# STOM – Stomatin, Gallus gallus

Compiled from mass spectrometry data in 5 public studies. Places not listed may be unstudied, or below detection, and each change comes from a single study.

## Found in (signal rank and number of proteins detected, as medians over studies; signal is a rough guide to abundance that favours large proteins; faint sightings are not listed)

  liver  no. 840 of 5300 (1 study)
  bursa of Fabricius (Gallus gallus with Reticuloendotheliosis virus)  no. 1400 of 5600 (1 study)
  brain  no. 4100 of 6300 (1 study)

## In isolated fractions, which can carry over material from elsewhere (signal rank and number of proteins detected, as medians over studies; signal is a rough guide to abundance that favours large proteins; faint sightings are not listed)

  pectoralis major muscle, sarcoplasmic reticulum  no. 97 of 1700 (1 study)

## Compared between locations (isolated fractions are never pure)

  Gallus gallus embryo cells; migrasomes (collagen) vs cell body: 3.6-fold higher (n=3)
  Gallus gallus embryo cells; migrasomes (trypsin) vs cell body: 2.8-fold higher (n=2)